AAEL012172 (S-methyl-5'-thioadenosine phosphorylase), Aedes aegypti [Q16MW6]

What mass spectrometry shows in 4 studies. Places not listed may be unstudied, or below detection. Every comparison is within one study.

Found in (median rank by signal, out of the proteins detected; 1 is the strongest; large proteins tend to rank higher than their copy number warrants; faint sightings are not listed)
  embryo (Aedes aegypti with Wolbachia pipientis)	rank 240 of 1000 (1 study)
  midgut	rank 540 of 2900 (1 study)
  Aag-2 cells	rank 410 of 1400 (1 study)
  Aag-2 cells (Aedes aegypti with Chikungunya virus)	rank 420 of 1300 (1 study)
  hemolymph	rank 610 of 1100 (1 study)
  testis (Aedes aegypti with Wolbachia pipientis)	rank 1400 of 2400 (1 study)

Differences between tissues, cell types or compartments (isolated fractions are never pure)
  early embryo vs testis, in Aedes aegypti: 4.7× higher (n=3)